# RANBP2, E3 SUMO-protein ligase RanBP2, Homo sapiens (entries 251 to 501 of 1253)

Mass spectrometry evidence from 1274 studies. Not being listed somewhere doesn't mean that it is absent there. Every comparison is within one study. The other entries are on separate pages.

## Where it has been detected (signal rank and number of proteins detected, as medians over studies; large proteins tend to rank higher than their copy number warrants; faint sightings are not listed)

lymphoma cell lines  #830 of 9100 (1 study)
KCNR cells  #810 of 8700 (1 study)
HUVEC-CS cells  #670 of 5900 (1 study)
HBEC3-KT cells  #590 of 4600 (1 study)
white matter  #720 of 6900 (1 study)
pluripotent stem cells  #660 of 5600 (1 study)
ovarian tumor  #750 of 7300 (3 studies, 640 to 1300)
SW620 cells  #620 of 5000 (6 studies, 54 to 1200)
dermal microvascular endothelial cells  #720 of 6700 (2 studies, 59 to 1400)
Caco-2 cells  #640 of 5200 (5 studies, 400 to 1200)
pluripotent stem cell-derived neurons  #570 of 4100 (1 study)
internal thoracic artery endothelial cells  #490 of 3000 (1 study)
Huh7 cells  #750 of 7000 (12 studies, middle half 610 to 1000)
MIA PaCa-2 cells  #650 of 5200 (11 studies, middle half 290 to 1300)
KM12C cells  #750 of 6800 (1 study)
BT12 cells  #440 of 2400 (1 study)
prefrontal cortex  #840 of 8500 (1 study)
pancreatic duct-like organoids  #650 of 5200 (2 studies, 340 to 970)
ABC-1 cells  #540 of 3300 (1 study)
HEK293T cells  #670 of 5300 (46 studies, middle half 250 to 1400)
MDA-MB-231 cells  #640 of 4600 (36 studies, middle half 290 to 1300)
HFF-1 cells (Homo sapiens with Human betaherpesvirus 5)  #670 of 5100 (1 study)
A549 cells (Homo sapiens with Severe acute respiratory syndrome coronavirus 2)  #600 of 4100 (4 studies, 150 to 1600)
honeycomb cyst airway  #570 of 3500 (1 study)
JeKo-1 cells  #720 of 5500 (1 study)
SH-SY5Y cells  #820 of 7100 (15 studies, middle half 500 to 1200)
VL-17A cells  #760 of 6100 (1 study)
NCI-H838 cells  #550 of 3100 (1 study)
skin-derived mast cells  #620 of 4100 (1 study)
NBL-S cells  #610 of 3900 (1 study)
RMG-1 cells  #490 of 2500 (1 study)
SUM159PT cells  #730 of 5600 (6 studies, 55 to 2100)
proximal tubular epithelial cells  #780 of 6400 (1 study)
OPM-2 cells  #890 of 8100 (1 study)
prostate tumor xenograft  #380 of 1500 (1 study)
T24 cells  #750 of 5700 (3 studies, 260 to 2100)
BT-474 cells  #760 of 5800 (4 studies, 60 to 2100)
thymus  #550 of 3100 (1 study)
LUHMES cells  #680 of 4700 (2 studies, 340 to 1000)
UPMM3 cells  #570 of 3200 (1 study)
dermal lymphatic endothelial cells  #690 of 4600 (1 study)
N/TERT keratinocytes  #690 of 4700 (1 study)
SW480 cells  #820 of 6500 (9 studies, middle half 430 to 1600)
T-REx-293 cells  #860 of 7100 (2 studies, 440 to 1300)
iPSC-derived neurons  #840 of 6600 (5 studies, 750 to 1800)
brain microvascular endothelial cells  #720 of 4900 (5 studies, 660 to 1700)
aortic smooth muscle cells  #750 of 5300 (1 study)
CD34+ bone marrow cells  #670 of 4100 (1 study)
SK-MEL-2 cells  #860 of 6600 (1 study)
H4 cells  #760 of 5100 (1 study)
colorectal cancer organoids  #840 of 6200 (3 studies, 190 to 1300)
CD4+ T cells  #770 of 5200 (4 studies, 620 to 1400)
LS174T cells  #730 of 4700 (2 studies, 460 to 1000)
nasal epithelium ALI culture  #700 of 4300 (1 study)
LP-1 cells  #960 of 8100 (1 study)
breast cell lines  #520 of 2300 (1 study)
prostate cancer cells  #990 of 8400 (2 studies, 520 to 1500)
prostate cancer organoids  #910 of 7100 (1 study)
THP-1 macrophages  #680 of 4000 (10 studies, middle half 590 to 1300)
U251 cells  #800 of 5400 (3 studies, 670 to 2600)
LNCaP cells  #760 of 5000 (8 studies, middle half 240 to 1300)
OMM2.3 cells  #620 of 3300 (1 study)
UPMM2 cells  #600 of 3000 (1 study)
cortical organoids  #760 of 4900 (4 studies, 200 to 1800)
A549-ACE2 cells (Homo sapiens with Severe acute respiratory syndrome-related coronavirus)  #830 of 5700 (1 study)
OCI-AML3 cells  #730 of 4300 (3 studies, 300 to 1000)
cancer-associated fibroblasts  #910 of 6700 (2 studies, 400 to 1400)
neuroblastoma cells  #580 of 2700 (2 studies, 270 to 900)
CHLA-266 cells  #590 of 2700 (1 study)
Panc-1 cells  #840 of 5600 (8 studies, middle half 510 to 1400)
HPAF-II cells  #700 of 3800 (2 studies, 510 to 880)
A1847 cells  #750 of 4400 (1 study)
HepAD38 cells  #750 of 4400 (1 study)
AsPC-1 cells  #720 of 4000 (3 studies, 190 to 780)
K562 cells  #890 of 6000 (22 studies, middle half 410 to 1300)
low-grade serous ovarian cancer cells  #660 of 3400 (1 study)
HCA2 fibroblasts  #510 of 2000 (1 study)
Flp-In 293 cells  #1000 of 7700 (1 study)
organotypic epidermis  #940 of 6700 (1 study)
regulatory T cells  #640 of 3100 (1 study)
trophectoderm-like cells  #1100 of 8600 (1 study)
pancreatic islets  #790 of 4700 (3 studies, 400 to 2800)
induced neurons  #950 of 6700 (4 studies, 490 to 1800)
MCF-7 cells  #810 of 4800 (28 studies, middle half 390 to 1400)
activated CD4+ T cells  #680 of 3400 (1 study)
BT40 cells  #790 of 4600 (1 study)
umbilical vein endothelial cells  #850 of 5400 (5 studies, 590 to 2300)
NLF cells  #700 of 3600 (1 study)
RPMI-8226 cells  #820 of 4900 (3 studies, 73 to 1100)
thyroid  #510 of 1900 (1 study)
induced regulatory T cells  #690 of 3500 (1 study)
92-1 cells  #640 of 2900 (1 study)
enteroids  #940 of 6300 (1 study)
DLD-1 cells  #730 of 3800 (9 studies, middle half 560 to 1600)
Capan-2 cells  #720 of 3700 (2 studies, 550 to 890)
HepG2 cells  #920 of 6000 (20 studies, middle half 450 to 1200)
Ishikawa cells  #870 of 5400 (2 studies, 150 to 1600)
bone marrow mesenchymal stem cells  #890 of 5500 (2 studies, 85 to 1700)
exocrine pancreas parenchyma  #920 of 5900 (1 study)
nasal epithelium ALI culture (Homo sapiens with Severe acute respiratory syndrome coronavirus 2)  #780 of 4300 (1 study)
cerebral organoids  #940 of 6100 (7 studies, 280 to 2800)
OCI cells  #640 of 2900 (1 study)
CD4+ CAR-T cells  #860 of 5100 (1 study)
lung microvascular endothelial cells  #820 of 4600 (1 study)
BeWo b30 cells  #770 of 4000 (1 study)
bronchial epithelial cells (Homo sapiens with Severe acute respiratory syndrome coronavirus 2)  #890 of 5400 (1 study)
hESC-derived organoids  #1000 of 7200 (1 study)
bronchial epithelial cells (Homo sapiens with Severe acute respiratory syndrome-related coronavirus)  #900 of 5400 (1 study)
Ramos cells  #820 of 4500 (5 studies, 350 to 3000)
SGBS preadipocytes  #620 of 2600 (1 study)
MO3.13 cells  #510 of 1700 (3 studies, 130 to 640)
MFM223 and MDA-MB-231 cells  #1000 of 6900 (1 study)
hematopoietic stem cells  #730 of 3500 (1 study)
Calu-3 cells (Homo sapiens with Severe acute respiratory syndrome coronavirus 2)  #1100 of 7400 (4 studies, 48 to 1900)
RD cells  #1100 of 7700 (2 studies, 230 to 2000)
SK-OV-3 cells  #820 of 4400 (4 studies, 510 to 2300)
PC-3 and PC-3M cells  #640 of 2600 (1 study)
WM-266-4 cells  #620 of 2500 (1 study)
Calu-3 cells  #1100 of 7400 (2 studies, 280 to 1900)
medulloblastoma  #1100 of 7700 (2 studies, 850 to 1400)
LN-229 cells  #680 of 2900 (1 study)
glioblastoma cells  #1000 of 6400 (5 studies, 180 to 2700)
iPSC-derived microglia  #1000 of 6700 (2 studies, 130 to 2000)
conventional CD4+ T cells  #700 of 3000 (1 study)
liver spheroids  #990 of 5900 (1 study)
glioblastoma stem cells  #700 of 2900 (2 studies, 490 to 900)
LNCaP-abl cells  #560 of 1900 (1 study)
WPMY-1 cells  #720 of 3100 (1 study)
NB1 cells  #1200 of 8300 (2 studies, 140 to 2200)
MCF10A cells  #870 of 4500 (10 studies, middle half 660 to 1500)
OE33 cells  #880 of 4600 (2 studies, 620 to 1100)
iPSC-derived cortical neurons  #960 of 5500 (2 studies, 590 to 1300)
HUVEC  #1000 of 6300 (6 studies, 480 to 1800)
OVCAR-8 cells  #840 of 4100 (2 studies, 400 to 1300)
CHP-212 cells  #570 of 1900 (1 study)
2102Ep cells  #750 of 3200 (1 study)
glioma stem cells  #1100 of 7000 (3 studies, 1100 to 1800)
HSC-6 cells  #760 of 3200 (1 study)
PSN1 cells  #1300 of 8900 (1 study)
cartilage chondrocytes  #740 of 3100 (1 study)
iPSC-derived podocytes  #780 of 3400 (1 study)
JSQ-3 cells  #770 of 3300 (1 study)
MEG-01 cells  #1200 of 7300 (2 studies, 840 to 1500)
neural stem cell spheroids  #700 of 2600 (1 study)
BxPC-3 cells  #780 of 3300 (3 studies, 770 to 790)
brown adipocytes  #750 of 3100 (1 study)
CD3+ T cells  #760 of 3100 (1 study)
PL45 cells  #680 of 2500 (1 study)
Jurkat cells  #1000 of 5600 (17 studies, middle half 530 to 1400)
HEK293 cells  #1000 of 5500 (48 studies, middle half 470 to 1300)
astrocytes  #860 of 4000 (3 studies, 500 to 1700)
A375 cells  #1000 of 5900 (14 studies, middle half 720 to 1300)
CuFi-5 cells  #830 of 3700 (1 study)
Merkel cell carcinoma xenograft tumor (Homo sapiens with Mus musculus)  #1400 of 11000 (1 study)
aortic endothelial cells  #1100 of 6100 (2 studies, 530 to 1600)
imBMEP-A cells  #830 of 3500 (1 study)
podocytes  #750 of 2900 (1 study)
craniopharyngioma  #840 of 3600 (1 study)
H4 neuroglioma cells  #830 of 3500 (1 study)
bone marrow plasma cells  #880 of 3900 (1 study)
HEK293T cells (Homo sapiens with Human immunodeficiency virus 1)  #400 of 800 (1 study)
22Rv1 cells  #1000 of 5100 (9 studies, middle half 620 to 1300)
OV231 cells  #1200 of 7200 (1 study)
SK-BR-3 cells  #1100 of 5600 (3 studies, 53 to 1300)
HEK293 Flp-In cells  #1300 of 8400 (1 study)
brain organoids (Homo sapiens with Oropouche virus)  #1100 of 5200 (1 study)
hepatic stellate cells  #1200 of 6400 (1 study)
articular chondrocytes  #1200 of 7200 (1 study)
EGI-1 cells  #1100 of 5800 (1 study)
cholangiocytes  #1300 of 7500 (1 study)
C1R cells  #700 of 2200 (1 study)
NCI-H23 cells  #1100 of 5400 (2 studies, 870 to 1300)
naive B cells  #850 of 3300 (2 studies, 460 to 1200)
NCI-H1975 cells  #1100 of 5500 (2 studies, 590 to 1600)
trophectoderm stem cells  #820 of 3000 (1 study)
SW1463 cells  #1400 of 8600 (1 study)
esophagus  #1000 of 4600 (4 studies, 480 to 1800)
H292 cells  #610 of 1700 (1 study)
143B cells  #1000 of 4500 (1 study)
umbilical cord blood  #700 of 2200 (1 study)
synovial fibroblasts  #1200 of 6000 (1 study)
pancreatic tumor  #1300 of 7600 (3 studies, 500 to 1500)
NCI-H292 cells  #680 of 2000 (1 study)
EBC-1 cells  #1100 of 5000 (2 studies, 770 to 1400)
H460 cells  #1100 of 4800 (2 studies, 950 to 1200)
midbrain organoids  #1000 of 4400 (2 studies, 350 to 1700)
CD8+ CAR-T cells  #1200 of 6400 (1 study)
skin tumor  #1200 of 6500 (1 study)
brainstem organoids  #850 of 3000 (1 study)
medulloblastoma tumor  #1400 of 8300 (1 study)
AML cells  #1200 of 5800 (4 studies, 36 to 2200)
BLM cells  #1400 of 7700 (1 study)
neural progenitor cells  #1200 of 5700 (5 studies, 480 to 2400)
SK-N-BE(2) cells  #1300 of 6600 (2 studies, 290 to 2300)
kidney cortex  #1100 of 4600 (2 studies, 640 to 1500)
iPSC-derived endothelial cells  #1300 of 6700 (1 study)
NT2 cells  #1200 of 6100 (2 studies, 950 to 1500)
foreskin fibroblasts  #870 of 3000 (3 studies, 85 to 1400)
THP-1 cells (Homo sapiens with Mycobacterium marinum)  #890 of 3100 (1 study)
T cells  #990 of 3700 (7 studies, 390 to 1600)
A431/CCKBR cells  #970 of 3500 (1 study)
SUIT-2 cells  #820 of 2500 (1 study)
induced hepatocytes  #1300 of 5900 (1 study)
AMO-1 cells  #1000 of 3900 (2 studies, 360 to 1700)
pancreatic cancer cells  #1300 of 6300 (3 studies, 580 to 1600)
SaOS-2 cells  #1200 of 5400 (2 studies, 1000 to 1400)
brain endothelial cells  #1500 of 8500 (1 study)
VCaP cells  #1300 of 6300 (2 studies, 600 to 2000)
HPDE cells  #840 of 2500 (1 study)
NCH82 cells  #850 of 2600 (1 study)
SQ20B cells  #950 of 3200 (1 study)
BE(2)-C cells  #1200 of 5400 (2 studies, 810 to 1700)
H441 cells  #1500 of 7600 (3 studies, 970 to 1700)
MelJuSo cells  #1200 of 5000 (2 studies, 780 to 1600)
pancreatic tumor epithelium  #960 of 3200 (1 study)
B cells  #910 of 2900 (3 studies, 33 to 1000)
bronchial epithelial cells  #1000 of 3600 (2 studies, 840 to 1200)
HMC3 cells  #1500 of 8100 (2 studies, 1200 to 1900)
right atrium  #1200 of 5200 (2 studies, 1200 to 1300)
left atrium  #1200 of 5300 (1 study)
pancreatic cancer cell lines  #1000 of 3500 (1 study)
THP-1 cells  #1200 of 4800 (17 studies, middle half 570 to 1400)
DU145 cells  #1400 of 6200 (2 studies, 1100 to 1600)
MV4-11 cells  #1400 of 6300 (6 studies, 340 to 2000)
SeAx cells  #1000 of 3500 (1 study)
lung  #1100 of 4000 (8 studies, middle half 690 to 2100)
T47D cells  #1100 of 4200 (8 studies, middle half 220 to 1500)
SK-MEL-147 cells  #1600 of 8000 (1 study)
EA.hy926 cells  #1600 of 7900 (2 studies, 1500 to 1700)
blastocyst  #1300 of 5800 (1 study)
Hs 766T cells  #920 of 2700 (1 study)
low-density neutrophils  #1000 of 3200 (1 study)
lung endothelial cells  #1600 of 8500 (1 study)
SCC-25 cells  #1000 of 3300 (1 study)
RCC4 cells  #1400 of 6300 (1 study)
kidney endothelial cells  #1700 of 8500 (1 study)
hCMEC/D3 cells  #1300 of 5500 (2 studies, 900 to 1800)
QBI-293 cells  #1500 of 7000 (1 study)
triple-negative breast cancer cells  #870 of 2300 (1 study)
HD-MB03 cells  #1200 of 4300 (2 studies, 1100 to 1300)
HT-1080 cells  #1300 of 5000 (5 studies, 200 to 3200)
CD8+ T cells  #940 of 2600 (3 studies, 700 to 1100)
DAOY cells  #1400 of 5900 (2 studies, 720 to 2100)
SK-MEL-239 cells  #1300 of 4700 (1 study)
bone marrow stromal stem cells  #1100 of 3700 (1 study)
OVCAR-3 cells  #1800 of 8700 (2 studies, 1500 to 2000)
colon  #1200 of 4400 (6 studies, 620 to 2400)
AGS cells  #1400 of 5300 (3 studies, 1100 to 1400)
HT-29 cells  #1600 of 7100 (6 studies, 35 to 1900)
dentate gyrus  #1300 of 4900 (1 study)
NCI-H660 cells  #1800 of 9500 (1 study)